== Proteome of single aged Caenorhabditis elegans hermaphrodites in mobility class A (1 to 211 of 1906) ==

Aged wild-type hermaphrodites from one population were scored for how well they moved and sorted into classes; class A is one of the two classes not identified as fast-aging. Each worm was lysed whole and analysed individually by label-free proteomics.

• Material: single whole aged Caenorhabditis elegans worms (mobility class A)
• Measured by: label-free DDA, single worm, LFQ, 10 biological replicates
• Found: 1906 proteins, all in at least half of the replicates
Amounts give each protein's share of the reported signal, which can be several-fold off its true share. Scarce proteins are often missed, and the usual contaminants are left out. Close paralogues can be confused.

vit-5 (Vitellogenin-5) [P06125]: 8.7%; vit-2 (Vitellogenin-2) [P05690]: 5.6%; vit-6 (Vitellogenin-6) [P18948]: 5.1%; act-4 (Actin-4) [P10986]: 2%; eef-1A.1 (Elongation factor 1-alpha) [P53013]: 2%; perm-2 (PERMeable eggshell) [O44145]: 2%; vit-4 (Vitellogenin-4) [P18947]: 1.4%; F08B12.4 (Uncharacterized protein F08B12.4) [Q19191]: 1.3%; perm-4 (PERMeable eggshell) [O44144]: 1.2%; lbp-2 (Fatty acid-binding protein homolog 2) [Q20224]: 1.1%.
ttr-51 (TransThyretin-Related family domain) [O62289]: 1.1%; vha-12 (V-type proton ATPase subunit B 1) [Q19626]: 0.86%; far-2 (Fatty-acid and retinol-binding protein 2) [P34383]: 0.83%; vit-3 (Vitellogenin-3) [Q9N4J2]: 0.71%; msp-152/msp-32 (Major sperm protein 152) [Q23519]: 0.68%; sip-1 (Stress-induced protein 1) [Q20363]: 0.66%; nlp-77 (DUF148 domain-containing protein) [Q17698]: 0.66%; his-2/his-71/his-72 (Histone H3) [P08898]: 0.65%; ttr-16 (Transthyretin-like protein 16) [P55955]: 0.51%; C42D4.1 (DUF148 domain-containing protein) [Q18577]: 0.49%.
ttr-6 (TransThyretin-Related family domain) [O17345]: 0.48%; CELE_D1054.10 (DUF1525 domain-containing protein) [Q18943]: 0.45%; far-3 (Fatty Acid/Retinol binding protein) [Q19478]: 0.44%; ahcy-1 (Adenosylhomocysteinase) [P27604]: 0.43%; ule-3 (Uterine Lumin Expressed/locailized) [Q18947]: 0.43%; vit-1 (Vitellogenin-1) [P55155]: 0.42%; his-3 (Histone H2A) [P09588]: 0.41%, found in 9 of 10; ttr-45 (TransThyretin-Related family domain) [Q2EEM8]: 0.4%; ant-1.1 (ADP/ATP translocase) [O45865]: 0.36%; his-1 (Histone H4) [P62784]: 0.36%.
F46H5.3 (Probable arginine kinase F46H5.3) [Q10454]: 0.35%; mlc-1 (Myosin regulatory light chain 1) [P19625]: 0.35%; ule-1 (Uterine Lumin Expressed/locailized) [O01780]: 0.35%; ule-5 (Uterine Lumin Expressed/locailized) [Q9XWT3]: 0.35%; cpn-3 (Calponin-homology (CH) domain-containing protein) [O01542]: 0.34%; his-48/his-41/his-11/… (Probable histone H2B 4) [Q27876]: 0.34%; ndk-1 (Nucleoside diphosphate kinase) [Q93576]: 0.34%; ubq-2/ubq-1 (Ubiquitin-ribosomal protein eL40 fusion protein) [P49632]: 0.33%; unc-54 (Myosin-4) [P02566]: 0.33%; lec-5 (Galectin) [G5EFI4]: 0.33%.
ule-4 (UPF0375 protein ule-4) [O62053]: 0.31%; C39D10.7 (Chitin-binding type-2 domain-containing protein) [Q18529]: 0.3%; cpi-1 (Cystatin cpi-1) [G5EDZ9]: 0.29%; atp-1 (ATP synthase subunit alpha, mitochondrial) [Q9XXK1]: 0.28%; CELE_ZK813.3 (FIP (Fungus-Induced Protein) Related) [Q23604]: 0.28%; far-1 (Fatty-acid and retinol-binding protein 1) [P34382]: 0.28%; eef-2 (Elongation factor 2) [P29691]: 0.28%; rplp-0 (Large ribosomal subunit protein uL10) [Q93572]: 0.27%; hsp-1 (Heat shock protein hsp-1) [P09446]: 0.27%; lec-1 (Galectin) [O45904]: 0.27%.
atp-2 (ATP synthase subunit beta, mitochondrial) [P46561]: 0.26%; ant-1.2 (ADP/ATP translocase) [O01813]: 0.26%, found in 9 of 10; mlc-3 (Myosin, essential light chain) [P53014]: 0.26%; ctsa-1.1 (Serine carboxypeptidase ctsa-1.1) [P52717]: 0.26%; ule-2 (Uterine Lumin Expressed/locailized) [Q067X2]: 0.23%; cyn-7 (Peptidyl-prolyl cis-trans isomerase 7) [P52015]: 0.23%; cpl-1 (Cathepsin L-like) [O45734]: 0.23%; CELE_E04F6.9 (Periplasmic protein) [Q19064]: 0.23%; B0513.4 (Transposase) [O45227]: 0.23%; emb-4 (AAA_12 domain-containing protein) [Q9U1Q7]: 0.22%.
CELE_ZC373.2 (Secreted protein) [Q23258]: 0.22%; C08F11.12/Y45F10C.2 (UPF0375 protein C08F11.12) [Q9U3R0]: 0.22%; myo-5 (MYOsin heavy chain structural genes) [Q21000]: 0.22%; CELE_ZK105.1 (DUF19 domain-containing protein) [Q965Z4]: 0.22%; ttr-2 (Transthyretin-like protein 2) [P34500]: 0.22%; unc-15 (Paramyosin) [P10567]: 0.22%; ttr-46 (Transthyretin-like protein 46) [Q22285]: 0.21%; lev-11 (Tropomyosin isoforms a/b/d/f) [Q22866]: 0.21%; gpd-1/gpd-4 (Glyceraldehyde-3-phosphate dehydrogenase 1) [P04970]: 0.2%; gpd-3 (Glyceraldehyde-3-phosphate dehydrogenase 3) [P17330]: 0.2%.
far-6 (Fatty Acid/Retinol binding protein) [Q9XUB7]: 0.2%; lea-1 (Plant Late Embryo Abundant (LEA) related) [H2FLK8]: 0.19%; CELE_E04F6.8 (Cuticle protein) [Q19063]: 0.19%; cpz-1 (Cathepsin Z-1) [G5EGP8]: 0.19%; tct-1 (Translationally-controlled tumor protein homolog) [Q93573]: 0.19%; C28H8.3 (Uncharacterized helicase C28H8.3) [Q09475]: 0.19%; ttr-15 (Transthyretin-like protein 15) [Q22288]: 0.18%; par-5 (14-3-3-like protein 1) [P41932]: 0.18%; CELE_Y57G11B.5 (DUF19 domain-containing protein) [O18224]: 0.18%; imb-3 (Importin N-terminal domain-containing protein) [Q9N5V3]: 0.18%.
CELE_Y62H9A.5 (Conserved secreted protein) [Q9XWS6]: 0.17%; cyc-2.1 (Cytochrome c 2.1) [P19974]: 0.17%; crn-2 (Cell death-related nuclease 2) [G5EG18]: 0.17%; tba-2 (Tubulin alpha-2 chain) [P34690]: 0.16%; lys-7 (Lysozyme-like protein 7) [O16202]: 0.16%; rps-4 (Small ribosomal subunit protein eS4) [Q9N3X2]: 0.16%; mdh-2 (Malate dehydrogenase, mitochondrial) [O02640]: 0.16%; F37H8.5 (GILT-like protein F37H8.5) [O17861]: 0.16%; lbp-3 (Fatty acid-binding protein homolog 3) [Q20222]: 0.15%; rps-18 (40S ribosomal protein S18) [O18240]: 0.15%.
rplp-2.1 (Large ribosomal subunit protein P2) [O01504]: 0.15%; col-8 (Cuticle collagen 8) [P18833]: 0.15%; lbp-9 (Fatty acid-binding protein homolog 9) [Q965W1]: 0.15%; fib-1 (rRNA 2'-O-methyltransferase fibrillarin) [Q22053]: 0.15%; F37C4.5 (Protein F37C4.5) [O44400]: 0.15%; CELE_F48E3.4 (Peptidase S1 domain-containing protein) [Q9GPA1]: 0.15%; rps-25 (Small ribosomal subunit protein eS25) [P52821]: 0.14%; eif-3.C (Eukaryotic translation initiation factor 3 subunit C) [O02328]: 0.14%; ttr-24 (TransThyretin-Related family domain) [Q9XXR4]: 0.14%; ketn-1 (Kettin homolog) [V6CLP5]: 0.14%.
skpo-1 (Peroxidase skpo-1) [Q20616]: 0.14%; rod-1 (Kinetochore-associated protein rod-1) [Q20849]: 0.14%, found in 8 of 10; cts-1 (Probable citrate synthase, mitochondrial) [P34575]: 0.14%; rps-0 (Small ribosomal subunit protein uS2) [P46769]: 0.14%; tag-225 (Putative metalloproteinase inhibitor tag-225) [Q21265]: 0.14%; CELE_T19B10.2 (DUF19 domain-containing protein) [Q22562]: 0.14%; ttr-47 (TransThyretin-Related family domain) [O61977]: 0.13%; ccg-1 (Conserved Cysteine/Glycine domain protein) [Q9NA39]: 0.13%; CELE_Y49E10.4 (Protein disulfide-isomerase) [Q9XTU8]: 0.13%; anc-1 (Nuclear anchorage protein 1) [Q9N4M4]: 0.13%.
rps-20 (40S ribosomal protein S20) [Q8WQA8]: 0.13%; asp-4 (Aspartic protease 4) [Q21966]: 0.13%; cpi-2 (Cystatin cpi-2) [G5ECM9]: 0.13%; rpl-32 (60S ribosomal protein L32) [Q22716]: 0.13%; CELE_W05H9.1 (Lysosome-Related Organelle protein) [Q23179]: 0.13%; rpl-35 (Large ribosomal subunit protein uL29) [P34662]: 0.13%; lec-2 (Galectin) [Q20684]: 0.13%; CELE_Y62H9A.3 (Candidate secreted effector protein) [Q9XWT5]: 0.13%; CELE_T10F2.2 (Mitochondrial ornithine transporter 1) [Q10050]: 0.13%; vha-8 (V-type proton ATPase subunit E) [Q95X44]: 0.13%.
rpl-21 (Large ribosomal subunit protein eL21) [P34334]: 0.13%; eef-1G (Probable elongation factor 1-gamma) [P54412]: 0.13%; snu-13 (Small nuclear ribonucleoprotein associated homolog 13) [Q21568]: 0.13%; ftt-2 (14-3-3-like protein 2) [Q20655]: 0.13%; rplp-1 (Large ribosomal subunit protein P1) [P91913]: 0.13%; rps-10 (S10_plectin domain-containing protein) [O01869]: 0.13%; cpr-6 (Cathepsin B-like cysteine proteinase 6) [P43510]: 0.12%; CELE_Y37E3.8 (60S ribosomal protein L27a) [Q9BKU5]: 0.12%; unc-87 (Protein unc-87) [P37806]: 0.12%; vha-13 (V-type proton ATPase catalytic subunit A) [Q9XW92]: 0.12%.
rps-11 (40S ribosomal protein S11) [Q20206]: 0.12%; prdx-2 (Peroxiredoxin prdx-2) [A0A0K3AUJ9]: 0.12%; CELE_F54A3.2 (TOG domain-containing protein) [Q9N4J7]: 0.12%, found in 7 of 10; ttr-25 (TransThyretin-Related family domain) [Q9XXQ6]: 0.12%; mdh-1 (Malate dehydrogenase, cytoplasmic) [Q9UAV5]: 0.12%; CELE_F55B11.2 (DUF19 domain-containing protein) [O17891]: 0.12%; npa-1 (Nematode Polyprotein Allergen related) [G5EF32]: 0.12%; mai-2 (ATPase inhibitor mai-2, mitochondrial) [O44441]: 0.12%; ttn-1 (Titin homolog) [G4SLH0]: 0.12%; rpl-4 (Large ribosomal subunit protein uL4) [O02056]: 0.12%.
rpl-8 (Large ribosomal subunit protein uL2) [Q9XVF7]: 0.12%; CELE_Y37D8A.19 (Secreted protein) [Q9XWU9]: 0.12%; rps-3A (Small ribosomal subunit protein eS1) [P48154]: 0.12%; rps-17 (Small ribosomal subunit protein eS17) [O01692]: 0.12%; rps-6 (Small ribosomal subunit protein eS6) [Q9NEN6]: 0.12%; alp-1 (ALP/Enigma encoding) [G5EC72]: 0.12%; rpl-31 (Large ribosomal subunit protein eL31) [Q9U332]: 0.11%; hsp-90 (Heat shock protein 90) [Q18688]: 0.11%; rps-16 (Small ribosomal subunit protein uS9) [Q22054]: 0.11%; rps-21 (Small ribosomal subunit protein eS21) [P49197]: 0.11%.
CELE_D1086.3 (DUF19 domain-containing protein) [O17725]: 0.11%; tbb-2 (Tubulin beta-2 chain) [P52275]: 0.11%; rpl-17 (Large ribosomal subunit protein uL22) [Q9BL19]: 0.11%; CELE_Y47G6A.21 (DeHydrogenases, Short chain) [Q9BL81]: 0.11%; rpl-27 (Large ribosomal subunit protein eL27) [P91914]: 0.11%; rpl-12 (Large ribosomal subunit protein uL11) [P61866]: 0.11%; atp-3 (ATP synthase subunit O, mitochondrial) [P91283]: 0.11%; atp-5 (ATP synthase subunit d, mitochondrial) [Q17763]: 0.11%; rpl-11.1 (Large ribosomal subunit protein uL5A) [Q94300]: 0.11%; rpl-7 (Large ribosomal subunit protein uL30) [O01802]: 0.11%.
eef-1B.2 (Probable elongation factor 1-beta/1-delta 2) [Q9U2H9]: 0.11%; rpl-10L (Large ribosomal subunit protein uL16) [Q09533]: 0.11%; gdh-1 (Glutamate dehydrogenase) [Q23621]: 0.11%; vdac-1 (Probable voltage-dependent anion-selective channel) [Q21752]: 0.11%; CELE_Y69A2AR.18 (F-ATPase gamma subunit) [Q95XJ0]: 0.11%; rps-3 (Small ribosomal subunit protein uS3) [P48152]: 0.11%; rps-12 (Small ribosomal subunit protein eS12) [P49196]: 0.11%; pck-2 (Phosphoenolpyruvate carboxykinase (GTP)) [O02286]: 0.11%; rpl-36 (Large ribosomal subunit protein eL36) [P49181]: 0.11%; CELE_Y62H9A.4 (DUF4362 domain-containing protein) [Q9XWT4]: 0.11%.
rpl-7A (Large ribosomal subunit protein eL8) [Q966C6]: 0.11%; rps-5 (Small ribosomal subunit protein uS7) [P49041]: 0.11%; rps-7 (Small ribosomal subunit protein eS7) [Q23312]: 0.1%; aldo-2 (Fructose-bisphosphate aldolase 2) [P46563]: 0.1%; rps-14 (Small ribosomal subunit protein uS11) [P48150]: 0.1%; CELE_D1086.10 (Salivary glue protein Sgs-3-like) [Q5FC40]: 0.1%; enol-1 (Enolase) [Q27527]: 0.1%; trip-4 (ASC-1) [G5EDK1]: 0.1%; rps-2 (Small ribosomal subunit protein uS5) [P51403]: 0.1%; vha-10 (Probable V-type proton ATPase subunit G) [P91303]: 0.1%.
aco-2 (Probable aconitate hydratase, mitochondrial) [P34455]: 0.1%; rpl-14 (60S ribosomal protein L14) [Q9XVE9]: 0.1%; rps-15 (Small ribosomal subunit protein uS19) [Q9XVP0]: 0.1%; cht-3 (Chitinase-like protein C25A8.4) [Q18143]: 0.1%; rps-8 (Small ribosomal subunit protein eS8) [P48156]: 0.1%; ttr-17 (TransThyretin-Related family domain) [Q9XWL1]: 0.1%, found in 8 of 10; act-5 (Actin) [O45815]: 0.1%; rps-27 (Small ribosomal subunit protein eS27) [Q9TXP0]: 0.1%; icl-1 (Bifunctional glyoxylate cycle protein) [Q10663]: 0.099%; rpl-18 (Large ribosomal subunit protein eL18) [O45946]: 0.099%.
CELE_F59B1.2 (Secreted protein) [O61880]: 0.098%; rpl-34 (60S ribosomal protein L34) [A3QMC5]: 0.098%; dlc-1 (Dynein light chain 1, cytoplasmic) [Q22799]: 0.098%; rack-1 (Small ribosomal subunit protein RACK1) [Q21215]: 0.098%; CELE_Y111B2A.12 (WD_REPEATS_REGION domain-containing protein) [E0R7L2]: 0.095%, found in 7 of 10; crt-1 (Calreticulin) [P27798]: 0.094%; ttr-48 (TransThyretin-Related family domain) [Q23378]: 0.094%; CELE_F25E2.2 (Abnormal cell migration protein 18-like fibronectin type I domain-containing protein) [G4SF79]: 0.093%; rps-23 (Small ribosomal subunit protein uS12) [Q19877]: 0.093%; pfn-1 (Profilin-1) [Q9XW16]: 0.093%.
dim-1 (Disorganized muscle protein 1) [Q18066]: 0.093%; rpl-6 (Large ribosomal subunit protein eL6) [P47991]: 0.093%; F01G4.6 (Phosphate carrier protein, mitochondrial) [P40614]: 0.093%; CELE_D1086.11 (DUF19 domain-containing protein) [C6KRN4]: 0.092%; CELE_F44E5.1 (ATP synthase subunit e, mitochondrial) [Q9XU97]: 0.092%; nex-1 (Annexin) [G5EEA8]: 0.091%; vig-1 (HABP4_PAI-RBP1 domain-containing protein) [H2KYR1]: 0.088%; ssb-1 (Sjogren Syndrome antigen B homolog) [O01806]: 0.088%; atp-4 (ATP synthase-coupling factor 6, mitochondrial) [O16517]: 0.087%; rbm-3.2 (RRM domain-containing protein) [O45713]: 0.087%.
iff-1 (Eukaryotic translation initiation factor 5A-1) [P34563]: 0.087%.

Values are each protein's share of the total measured signal, not absolute amounts. Vitellogenins vit-5, vit-2 and vit-6 are the most abundant proteins, well above actin and elongation factor 1-alpha, consistent with yolk accumulating in post-reproductive hermaphrodites. Eggshell proteins perm-2 and perm-4, transthyretin-related proteins and fatty acid/retinol-binding proteins also rank high.